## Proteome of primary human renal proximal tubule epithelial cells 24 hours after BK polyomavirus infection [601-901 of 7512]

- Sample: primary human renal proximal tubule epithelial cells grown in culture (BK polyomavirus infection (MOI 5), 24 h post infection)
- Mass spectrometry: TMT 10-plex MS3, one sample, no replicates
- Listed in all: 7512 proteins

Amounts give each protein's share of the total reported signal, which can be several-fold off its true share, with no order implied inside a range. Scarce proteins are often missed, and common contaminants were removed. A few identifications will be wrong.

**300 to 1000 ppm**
{"Gene name": "ABCF2", "Protein name": "ATP-binding cassette sub-family F member 2"}
{"Gene name": "ACAA1", "Protein name": "3-ketoacyl-CoA thiolase, peroxisomal"}
{"Gene name": "AKAP13", "Protein name": "A-kinase anchor protein 13"}
{"Gene name": "ANKFY1", "Protein name": "Rabankyrin-5"}
{"Gene name": "AP2M1", "Protein name": "AP-2 complex subunit mu"}
{"Gene name": "AP3D1", "Protein name": "AP-3 complex subunit delta-1"}
{"Gene name": "ARHGEF12", "Protein name": "Rho guanine nucleotide exchange factor 12"}
{"Gene name": "ASNS", "Protein name": "Asparagine synthetase [glutamine-hydrolyzing]"}
{"Gene name": "BIRC6", "Protein name": "Dual E2 ubiquitin-conjugating enzyme/E3 ubiquitin-protein ligase BIRC6"}
{"Gene name": "CAVIN1", "Protein name": "Caveolae-associated protein 1"}
{"Gene name": "CDC5L", "Protein name": "Cell division cycle 5-like protein"}
{"Gene name": "COL4A2", "Protein name": "Collagen alpha-2(IV) chain"}
{"Gene name": "CRYAB", "Protein name": "Alpha-crystallin B chain"}
{"Gene name": "CRYL1", "Protein name": "Lambda-crystallin homolog"}
{"Gene name": "CSTF3", "Protein name": "Cleavage stimulation factor subunit 3"}
{"Gene name": "CTTN", "Protein name": "Src substrate cortactin"}
{"Gene name": "DBN1", "Protein name": "Drebrin"}
{"Gene name": "DDX1", "Protein name": "ATP-dependent RNA helicase DDX1"}
{"Gene name": "DDX23", "Protein name": "Probable ATP-dependent RNA helicase DDX23"}
{"Gene name": "DDX24", "Protein name": "ATP-dependent RNA helicase DDX24"}
{"Gene name": "DNM1L", "Protein name": "Dynamin-1-like protein"}
{"Gene name": "DNM2", "Protein name": "Dynamin-2"}
{"Gene name": "DYNC1LI2", "Protein name": "Cytoplasmic dynein 1 light intermediate chain 2"}
{"Gene name": "EHHADH", "Protein name": "Peroxisomal bifunctional enzyme"}
{"Gene name": "EIF2S1", "Protein name": "Eukaryotic translation initiation factor 2 subunit 1"}
{"Gene name": "EIF3E", "Protein name": "Eukaryotic translation initiation factor 3 subunit E"}
{"Gene name": "EIF3F", "Protein name": "Eukaryotic translation initiation factor 3 subunit F"}
{"Gene name": "EIF3L", "Protein name": "Eukaryotic translation initiation factor 3 subunit L"}
{"Gene name": "ERAP1", "Protein name": "Endoplasmic reticulum aminopeptidase 1"}
{"Gene name": "ESD", "Protein name": "S-formylglutathione hydrolase"}
{"Gene name": "ETF1", "Protein name": "Eukaryotic peptide chain release factor subunit 1"}
{"Gene name": "FAM120A", "Protein name": "Constitutive coactivator of PPAR-gamma-like protein 1"}
{"Gene name": "FARSB", "Protein name": "Phenylalanine--tRNA ligase beta subunit"}
{"Gene name": "FSCN1", "Protein name": "Fascin"}
{"Gene name": "GSR", "Protein name": "Glutathione reductase, mitochondrial"}
{"Gene name": "HDGF", "Protein name": "Hepatoma-derived growth factor"}
{"Gene name": "HEATR1", "Protein name": "HEAT repeat-containing protein 1"}
{"Gene name": "HSPB1", "Protein name": "Heat shock protein beta-1"}
{"Gene name": "HSPG2", "Protein name": "Basement membrane-specific heparan sulfate proteoglycan core protein"}
{"Gene name": "HTATSF1", "Protein name": "17S U2 SnRNP complex component HTATSF1"}
{"Gene name": "IGFBP7", "Protein name": "Insulin-like growth factor-binding protein 7"}
{"Gene name": "KARS1", "Protein name": "Lysine--tRNA ligase"}
{"Gene name": "LAMA3", "Protein name": "Laminin subunit alpha-3"}
{"Gene name": "LARP1", "Protein name": "La-related protein 1"}
{"Gene name": "LMO7", "Protein name": "LIM domain only protein 7"}
{"Gene name": "LONP1", "Protein name": "Lon protease homolog, mitochondrial"}
{"Gene name": "LRRFIP1", "Protein name": "Leucine-rich repeat flightless-interacting protein 1"}
{"Gene name": "MAGED2", "Protein name": "Melanoma-associated antigen D2"}
{"Gene name": "MARS1", "Protein name": "Methionine--tRNA ligase, cytoplasmic"}
{"Gene name": "MCM5", "Protein name": "DNA replication licensing factor MCM5"}
{"Gene name": "ME2", "Protein name": "NAD-dependent malic enzyme, mitochondrial"}
{"Gene name": "METAP2", "Protein name": "Methionine aminopeptidase 2"}
{"Gene name": "MIA3", "Protein name": "Transport and Golgi organization protein 1 homolog"}
{"Gene name": "MT1G", "Protein name": "Metallothionein-1G"}
{"Gene name": "MTA2", "Protein name": "Metastasis-associated protein MTA2"}
{"Gene name": "MTR", "Protein name": "Methionine synthase"}
{"Gene name": "NCAPD2", "Protein name": "Condensin complex subunit 1"}
{"Gene name": "NDUFS1", "Protein name": "NADH-ubiquinone oxidoreductase 75 kDa subunit, mitochondrial"}
{"Gene name": "NOMO2", "Protein name": "BOS complex subunit NOMO2"}
{"Gene name": "NSUN2", "Protein name": "RNA cytosine C(5)-methyltransferase NSUN2"}
{"Gene name": "NUDT5", "Protein name": "ADP-sugar pyrophosphatase"}
{"Gene name": "NUP153", "Protein name": "Nuclear pore complex protein Nup153"}
{"Gene name": "NUP214", "Protein name": "Nuclear pore complex protein Nup214"}
{"Gene name": "PARK7", "Protein name": "Parkinson disease protein 7"}
{"Gene name": "PDS5A", "Protein name": "Sister chromatid cohesion protein PDS5 homolog A"}
{"Gene name": "PDZK1", "Protein name": "Na(+)/H(+) exchange regulatory cofactor NHE-RF3"}
{"Gene name": "PHB2", "Protein name": "Prohibitin-2"}
{"Gene name": "PHLDB1", "Protein name": "Pleckstrin homology-like domain family B member 1"}
{"Gene name": "PPP1R12A", "Protein name": "Protein phosphatase 1 regulatory subunit 12A"}
{"Gene name": "PSMA5", "Protein name": "Proteasome subunit alpha type-5"}
{"Gene name": "PTGR1", "Protein name": "Prostaglandin reductase 1"}
{"Gene name": "RAB1A", "Protein name": "Ras-related protein Rab-1A"}
{"Gene name": "RACK1", "Protein name": "Small ribosomal subunit protein RACK1"}
{"Gene name": "RALB", "Protein name": "Ras-related protein Ral-B"}
{"Gene name": "RBM25", "Protein name": "RNA-binding protein 25"}
{"Gene name": "RPA1", "Protein name": "Replication protein A 70 kDa DNA-binding subunit"}
{"Gene name": "RPL19", "Protein name": "Large ribosomal subunit protein eL19"}
{"Gene name": "RPL6", "Protein name": "Large ribosomal subunit protein eL6"}
{"Gene name": "RPN2", "Protein name": "Dolichyl-diphosphooligosaccharide--protein glycosyltransferase subunit 2"}
{"Gene name": "RPS13", "Protein name": "Small ribosomal subunit protein uS15"}
{"Gene name": "RPS6KA1", "Protein name": "Ribosomal protein S6 kinase alpha-1"}
{"Gene name": "SAFB2", "Protein name": "Scaffold attachment factor B2"}
{"Gene name": "SCRIB", "Protein name": "Protein scribble homolog"}
{"Gene name": "SEPTIN7", "Protein name": "Septin-7"}
{"Gene name": "SF1", "Protein name": "Splicing factor 1"}
{"Gene name": "SF3A1", "Protein name": "Splicing factor 3A subunit 1"}
{"Gene name": "SLC25A3", "Protein name": "Solute carrier family 25 member 3"}
{"Gene name": "SMTN", "Protein name": "Smoothelin"}
{"Gene name": "SON", "Protein name": "Protein SON"}
{"Gene name": "SRP72", "Protein name": "Signal recognition particle subunit SRP72"}
{"Gene name": "SRPRA", "Protein name": "Signal recognition particle receptor subunit alpha"}
{"Gene name": "SUPT6H", "Protein name": "Transcription elongation factor SPT6"}
{"Gene name": "TNIK", "Protein name": "TRAF2 and NCK-interacting protein kinase"}
{"Gene name": "TNS1", "Protein name": "Tensin-1"}
{"Gene name": "TOP2A", "Protein name": "DNA topoisomerase 2-alpha"}
{"Gene name": "UBE2N", "Protein name": "Ubiquitin-conjugating enzyme E2 N"}
{"Gene name": "UBR5", "Protein name": "E3 ubiquitin-protein ligase UBR5"}
{"Gene name": "UBTF", "Protein name": "Nucleolar transcription factor 1"}
{"Gene name": "UGP2", "Protein name": "UTP--glucose-1-phosphate uridylyltransferase"}
{"Gene name": "UPF1", "Protein name": "Regulator of nonsense transcripts 1"}
{"Gene name": "USP5", "Protein name": "Ubiquitin carboxyl-terminal hydrolase 5"}
{"Gene name": "XPNPEP1", "Protein name": "Xaa-Pro aminopeptidase 1"}
{"Gene name": "YLPM1", "Protein name": "YLP motif-containing protein 1"}
{"Gene name": "YWHAG", "Protein name": "14-3-3 protein gamma"}
{"Gene name": "ZNF638", "Protein name": "Zinc finger protein 638"}

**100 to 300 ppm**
{"Gene": "AACS", "Description": "Acetoacetyl-CoA synthetase"}
{"Gene": "ACO1", "Description": "Cytoplasmic aconitate hydratase"}
{"Gene": "ACOT9", "Description": "Acyl-coenzyme A thioesterase 9, mitochondrial"}
{"Gene": "ACOX1", "Description": "Peroxisomal acyl-coenzyme A oxidase 1"}
{"Gene": "ACTR2", "Description": "Actin-related protein 2"}
{"Gene": "ACTR3", "Description": "Actin-related protein 3"}
{"Gene": "AFG3L2", "Description": "Mitochondrial inner membrane m-AAA protease component AFG3L2"}
{"Gene": "AGL", "Description": "Glycogen debranching enzyme"}
{"Gene": "AHCTF1", "Description": "Protein ELYS"}
{"Gene": "ALDH2", "Description": "Aldehyde dehydrogenase, mitochondrial"}
{"Gene": "ALDH7A1", "Description": "Alpha-aminoadipic semialdehyde dehydrogenase"}
{"Gene": "ANLN", "Description": "Anillin"}
{"Gene": "AP2A2", "Description": "AP-2 complex subunit alpha-2"}
{"Gene": "APEH", "Description": "Acylamino-acid-releasing enzyme"}
{"Gene": "ARHGAP35", "Description": "Rho GTPase-activating protein 35"}
{"Gene": "ARID1A", "Description": "AT-rich interactive domain-containing protein 1A"}
{"Gene": "ARMT1", "Description": "Damage-control phosphatase ARMT1"}
{"Gene": "ASL", "Description": "Argininosuccinate lyase"}
{"Gene": "ATP5PO", "Description": "ATP synthase peripheral stalk subunit OSCP, mitochondrial"}
{"Gene": "ATP6V0A1", "Description": "V-type proton ATPase 116 kDa subunit a 1"}
{"Gene": "ATXN10", "Description": "Ataxin-10"}
{"Gene": "ATXN2L", "Description": "Ataxin-2-like protein"}
{"Gene": "BPNT1", "Description": "3'(2'),5'-bisphosphate nucleotidase 1"}
{"Gene": "CAPRIN1", "Description": "Caprin-1"}
{"Gene": "CAT", "Description": "Catalase"}
{"Gene": "CBX3", "Description": "Chromobox protein homolog 3"}
{"Gene": "CBX5", "Description": "Chromobox protein homolog 5"}
{"Gene": "CCAR1", "Description": "Cell division cycle and apoptosis regulator protein 1"}
{"Gene": "CCDC47", "Description": "PAT complex subunit CCDC47"}
{"Gene": "CDC37", "Description": "Hsp90 co-chaperone Cdc37"}
{"Gene": "CDK11B", "Description": "Cyclin-dependent kinase 11B"}
{"Gene": "CENPF", "Description": "Centromere protein F"}
{"Gene": "CEP170", "Description": "Centrosomal protein of 170 kDa"}
{"Gene": "CHAMP1", "Description": "Chromosome alignment-maintaining phosphoprotein 1"}
{"Gene": "CHMP2A", "Description": "Charged multivesicular body protein 2a"}
{"Gene": "CIT", "Description": "Citron Rho-interacting kinase"}
{"Gene": "CKAP4", "Description": "Cytoskeleton-associated protein 4"}
{"Gene": "CLIP2", "Description": "CAP-Gly domain-containing linker protein 2"}
{"Gene": "CLPX", "Description": "ATP-dependent clpX-like chaperone, mitochondrial"}
{"Gene": "CLUH", "Description": "Clustered mitochondria protein homolog"}
{"Gene": "CNN2", "Description": "Calponin-2"}
{"Gene": "CNP", "Description": "2',3'-cyclic-nucleotide 3'-phosphodiesterase"}
{"Gene": "COPS3", "Description": "COP9 signalosome complex subunit 3"}
{"Gene": "CRYZ", "Description": "Quinone oxidoreductase"}
{"Gene": "CUL1", "Description": "Cullin-1"}
{"Gene": "DDX27", "Description": "Probable ATP-dependent RNA helicase DDX27"}
{"Gene": "DOCK1", "Description": "Dedicator of cytokinesis protein 1"}
{"Gene": "DOCK7", "Description": "Dedicator of cytokinesis protein 7"}
{"Gene": "DPP4", "Description": "Dipeptidyl peptidase 4"}
{"Gene": "DTX3L", "Description": "E3 ubiquitin-protein ligase DTX3L"}
{"Gene": "DYNC1I2", "Description": "Cytoplasmic dynein 1 intermediate chain 2"}
{"Gene": "ECI2", "Description": "Enoyl-CoA delta isomerase 2"}
{"Gene": "EHD2", "Description": "EH domain-containing protein 2"}
{"Gene": "EIF3G", "Description": "Eukaryotic translation initiation factor 3 subunit G"}
{"Gene": "EIF4A3", "Description": "Eukaryotic initiation factor 4A-III"}
{"Gene": "EIF4G3", "Description": "Eukaryotic translation initiation factor 4 gamma 3"}
{"Gene": "EIF5", "Description": "Eukaryotic translation initiation factor 5"}
{"Gene": "EML4", "Description": "Echinoderm microtubule-associated protein-like 4"}
{"Gene": "EPB41L3", "Description": "Band 4.1-like protein 3"}
{"Gene": "EPS8L2", "Description": "Epidermal growth factor receptor kinase substrate 8-like protein 2"}
{"Gene": "ERBIN", "Description": "Erbin"}
{"Gene": "ERH", "Description": "Enhancer of rudimentary homolog"}
{"Gene": "ERP29", "Description": "Endoplasmic reticulum resident protein 29"}
{"Gene": "ETFB", "Description": "Electron transfer flavoprotein subunit beta"}
{"Gene": "FH", "Description": "Fumarate hydratase, mitochondrial"}
{"Gene": "FUBP3", "Description": "Far upstream element-binding protein 3"}
{"Gene": "GALNT2", "Description": "Polypeptide N-acetylgalactosaminyltransferase 2"}
{"Gene": "GBE1", "Description": "1,4-alpha-glucan-branching enzyme"}
{"Gene": "GBF1", "Description": "Golgi-specific brefeldin A-resistance guanine nucleotide exchange factor 1"}
{"Gene": "GNB2", "Description": "Guanine nucleotide-binding protein G(I)/G(S)/G(T) subunit beta-2"}
{"Gene": "GOT1", "Description": "Aspartate aminotransferase, cytoplasmic"}
{"Gene": "GOT2", "Description": "Aspartate aminotransferase, mitochondrial"}
{"Gene": "GSS", "Description": "Glutathione synthetase"}
{"Gene": "GTPBP4", "Description": "GTP-binding protein 4"}
{"Gene": "HECTD1", "Description": "E3 ubiquitin-protein ligase HECTD1"}
{"Gene": "HERC2", "Description": "E3 ubiquitin-protein ligase HERC2"}
{"Gene": "HGS", "Description": "Hepatocyte growth factor-regulated tyrosine kinase substrate"}
{"Gene": "HK2", "Description": "Hexokinase-2"}
{"Gene": "HNRNPDL", "Description": "Heterogeneous nuclear ribonucleoprotein D-like"}
{"Gene": "HNRNPH1", "Description": "Heterogeneous nuclear ribonucleoprotein H"}
{"Gene": "HSDL2", "Description": "Hydroxysteroid dehydrogenase-like protein 2"}
{"Gene": "HSPA12A", "Description": "Heat shock 70 kDa protein 12A"}
{"Gene": "HSPE1", "Description": "10 kDa heat shock protein, mitochondrial"}
{"Gene": "HTRA1", "Description": "Serine protease HTRA1"}
{"Gene": "HTT", "Description": "Huntingtin"}
{"Gene": "IDH2", "Description": "Isocitrate dehydrogenase [NADP], mitochondrial"}
{"Gene": "ILK", "Description": "Scaffold protein ILK"}
{"Gene": "IMPDH2", "Description": "Inosine-5'-monophosphate dehydrogenase 2"}
{"Gene": "INF2", "Description": "Inverted formin-2"}
{"Gene": "IPO7", "Description": "Importin-7"}
{"Gene": "ITGB5", "Description": "Integrin beta-5"}
{"Gene": "ITPR2", "Description": "Inositol 1,4,5-trisphosphate-gated calcium channel ITPR2"}
{"Gene": "LAMC2", "Description": "Laminin subunit gamma-2"}
{"Gene": "LIMA1", "Description": "LIM domain and actin-binding protein 1"}
{"Gene": "LPP", "Description": "Lipoma-preferred partner"}
{"Gene": "LRRC47", "Description": "Leucine-rich repeat-containing protein 47"}
{"Gene": "LRRC59", "Description": "Leucine-rich repeat-containing protein 59"}
{"Gene": "LTN1", "Description": "E3 ubiquitin-protein ligase listerin"}
{"Gene": "LUZP1", "Description": "Leucine zipper protein 1"}
{"Gene": "MAN2A1", "Description": "Alpha-mannosidase 2"}
{"Gene": "MAP2K2", "Description": "Dual specificity mitogen-activated protein kinase kinase 2"}
{"Gene": "MARCKS", "Description": "Myristoylated alanine-rich C-kinase substrate"}
{"Gene": "MDC1", "Description": "Mediator of DNA damage checkpoint protein 1"}
{"Gene": "MDN1", "Description": "Midasin"}
{"Gene": "MSH6", "Description": "DNA mismatch repair protein Msh6"}
{"Gene": "MT2A", "Description": "Metallothionein-2"}
{"Gene": "MTCL1", "Description": "Microtubule cross-linking factor 1"}
{"Gene": "MTDH", "Description": "Protein LYRIC"}
{"Gene": "MYH11", "Description": "Myosin-11"}
{"Gene": "MYH14", "Description": "Myosin-14"}
{"Gene": "MYO5A", "Description": "Unconventional myosin-Va"}
{"Gene": "MYO9B", "Description": "Unconventional myosin-IXb"}
{"Gene": "NANS", "Description": "N-acetylneuraminate-9-phosphate synthase"}
{"Gene": "NAT10", "Description": "RNA cytidine acetyltransferase"}
{"Gene": "NBAS", "Description": "NBAS subunit of NRZ tethering complex"}
{"Gene": "NCALD", "Description": "Neurocalcin-delta"}
{"Gene": "NCKAP1", "Description": "Nck-associated protein 1"}
{"Gene": "NOP2", "Description": "28S rRNA (cytosine(4447)-C(5))-methyltransferase"}
{"Gene": "NUP93", "Description": "Nuclear pore complex protein Nup93"}
{"Gene": "OGA", "Description": "Protein O-GlcNAcase"}
{"Gene": "OGT", "Description": "UDP-N-acetylglucosamine--peptide N-acetylglucosaminyltransferase 110 kDa subunit"}
{"Gene": "PALM2AKAP2", "Description": "PALM2-AKAP2 fusion protein"}
{"Gene": "PAPSS2", "Description": "Bifunctional 3'-phosphoadenosine 5'-phosphosulfate synthase 2"}
{"Gene": "PARD3", "Description": "Partitioning defective 3 homolog"}
{"Gene": "PCK2", "Description": "Phosphoenolpyruvate carboxykinase [GTP], mitochondrial"}
{"Gene": "PFKL", "Description": "ATP-dependent 6-phosphofructokinase, liver type"}
{"Gene": "PHB1", "Description": "Prohibitin 1"}
{"Gene": "PHF3", "Description": "PHD finger protein 3"}
{"Gene": "PHGDH", "Description": "D-3-phosphoglycerate dehydrogenase"}
{"Gene": "PLAU", "Description": "Urokinase-type plasminogen activator"}
{"Gene": "PMPCA", "Description": "Mitochondrial-processing peptidase subunit alpha"}
{"Gene": "PNP", "Description": "Purine nucleoside phosphorylase"}
{"Gene": "POLR2B", "Description": "DNA-directed RNA polymerase II subunit RPB2"}
{"Gene": "POR", "Description": "NADPH--cytochrome P450 reductase"}
{"Gene": "PPP5C", "Description": "Serine/threonine-protein phosphatase 5"}
{"Gene": "PRKCD", "Description": "Protein kinase C delta type"}
{"Gene": "PRPF6", "Description": "Pre-mRNA-processing factor 6"}
{"Gene": "PRRC2A", "Description": "Protein PRRC2A"}
{"Gene": "PSMA1", "Description": "Proteasome subunit alpha type-1"}
{"Gene": "PSMD3", "Description": "26S proteasome non-ATPase regulatory subunit 3"}
{"Gene": "PTBP3", "Description": "Polypyrimidine tract-binding protein 3"}
{"Gene": "PTK2", "Description": "Focal adhesion kinase 1"}
{"Gene": "PTMA", "Description": "Prothymosin alpha"}
{"Gene": "PTPN23", "Description": "Tyrosine-protein phosphatase non-receptor type 23"}
{"Gene": "RABGAP1", "Description": "Rab GTPase-activating protein 1"}
{"Gene": "RANGAP1", "Description": "Ran GTPase-activating protein 1"}
{"Gene": "RBBP4", "Description": "Histone-binding protein RBBP4"}
{"Gene": "RBM39", "Description": "RNA-binding protein 39"}
{"Gene": "RIGI", "Description": "Antiviral innate immune response receptor RIG-I"}
{"Gene": "RO60", "Description": "RNA-binding protein RO60"}
{"Gene": "RPAP3", "Description": "RNA polymerase II-associated protein 3"}
{"Gene": "RPL11", "Description": "Large ribosomal subunit protein uL5"}
{"Gene": "RPL23", "Description": "Large ribosomal subunit protein uL14"}
{"Gene": "RPL37A", "Description": "Large ribosomal subunit protein eL43"}
{"Gene": "RPS16", "Description": "Small ribosomal subunit protein uS9"}
{"Gene": "RPS21", "Description": "Small ribosomal subunit protein eS21"}
{"Gene": "RSU1", "Description": "Ras suppressor protein 1"}
{"Gene": "RTRAF", "Description": "RNA transcription, translation and transport factor protein"}
{"Gene": "RUFY1", "Description": "RUN and FYVE domain-containing protein 1"}
{"Gene": "SAMHD1", "Description": "Deoxynucleoside triphosphate triphosphohydrolase SAMHD1"}
{"Gene": "SDHA", "Description": "Succinate dehydrogenase [ubiquinone] flavoprotein subunit, mitochondrial"}
{"Gene": "SEC24D", "Description": "Protein transport protein Sec24D"}
{"Gene": "SETX", "Description": "Probable helicase senataxin"}
{"Gene": "SLTM", "Description": "SAFB-like transcription modulator"}
{"Gene": "SMARCA4", "Description": "Transcription activator BRG1"}
{"Gene": "SMARCA5", "Description": "SWI/SNF-related matrix-associated actin-dependent regulator of chromatin subfamily A member 5"}
{"Gene": "SMARCC1", "Description": "SWI/SNF complex subunit SMARCC1"}
{"Gene": "SMARCC2", "Description": "SWI/SNF complex subunit SMARCC2"}
{"Gene": "SNRNP70", "Description": "U1 small nuclear ribonucleoprotein 70 kDa"}
{"Gene": "SNX1", "Description": "Sorting nexin-1"}
{"Gene": "SPTBN2", "Description": "Spectrin beta chain, non-erythrocytic 2"}
{"Gene": "SSBP1", "Description": "Single-stranded DNA-binding protein, mitochondrial"}
{"Gene": "STAT6", "Description": "Signal transducer and activator of transcription 6"}
{"Gene": "STAU1", "Description": "Double-stranded RNA-binding protein Staufen homolog 1"}
{"Gene": "STRAP", "Description": "Serine-threonine kinase receptor-associated protein"}
{"Gene": "TAF15", "Description": "TATA-binding protein-associated factor 2N"}
{"Gene": "TASOR", "Description": "Protein TASOR"}
{"Gene": "TBC1D15", "Description": "TBC1 domain family member 15"}
{"Gene": "TCEA1", "Description": "Transcription elongation factor A protein 1"}
{"Gene": "TFG", "Description": "Protein TFG"}
{"Gene": "TFPI2", "Description": "Tissue factor pathway inhibitor 2"}
{"Gene": "THOC2", "Description": "THO complex subunit 2"}
{"Gene": "TMEM214", "Description": "Transmembrane protein 214"}
{"Gene": "TNS3", "Description": "Tensin-3"}
{"Gene": "TRIO", "Description": "Triple functional domain protein"}
{"Gene": "TRIOBP", "Description": "TRIO and F-actin-binding protein"}
{"Gene": "TSR1", "Description": "Pre-rRNA-processing protein TSR1 homolog"}
{"Gene": "UACA", "Description": "Uveal autoantigen with coiled-coil domains and ankyrin repeats"}
{"Gene": "UBAP2L", "Description": "Ubiquitin-associated protein 2-like"}
{"Gene": "UFL1", "Description": "E3 UFM1-protein ligase 1"}
{"Gene": "UNC45A", "Description": "Protein unc-45 homolog A"}
{"Gene": "UTP20", "Description": "Small subunit processome component 20 homolog"}
{"Gene": "VPS4B", "Description": "Vacuolar protein sorting-associated protein 4B"}
{"Gene": "WARS1", "Description": "Tryptophan--tRNA ligase, cytoplasmic"}
{"Gene": "YTHDC1", "Description": "YTH domain-containing protein 1"}
{"Gene": "ZC3H14", "Description": "Zinc finger CCCH domain-containing protein 14"}